**LOC107931298, FAM10 family protein At4g22670 isoform X2 in Gossypium hirsutum**

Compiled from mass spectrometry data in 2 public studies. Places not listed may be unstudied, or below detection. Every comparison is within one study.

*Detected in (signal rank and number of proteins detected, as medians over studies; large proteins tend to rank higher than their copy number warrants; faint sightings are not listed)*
pollen, tetrad stage — rank 480 of 4400 (1 study)
pollen, uninucleate microspore stage — rank 930 of 4400 (1 study)
pollen, binucleate microspore stage — rank 1300 of 4500 (1 study)
mature pollen — rank 1300 of 4400 (1 study)
pollen — rank 550 of 810 (1 study)